Uncharacterized protein (PA5002), Pseudomonas aeruginosa

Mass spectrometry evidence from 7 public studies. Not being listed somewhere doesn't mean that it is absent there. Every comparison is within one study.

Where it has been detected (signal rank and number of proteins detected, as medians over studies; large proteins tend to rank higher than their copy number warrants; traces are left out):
- cultured cells (Pseudomonas aeruginosa with Pseudomonas phage WCHPA-P1) | rank 1300 of 3400 (1 study)
- cultured cells (Pseudomonas aeruginosa with Pseudomonas phage phiKZ) | rank 1600 of 3000 (2 studies, 1400 to 1900)
- cultured cells | rank 1900 of 3800 (5 studies, 1300 to 2500)

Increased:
- carbenicillin (4 h) vs untreated 4 h control — Pseudomonas aeruginosa clinical isolate LESB58 grown in cation-adjusted Mueller-Hinton broth — 3-fold (n=4)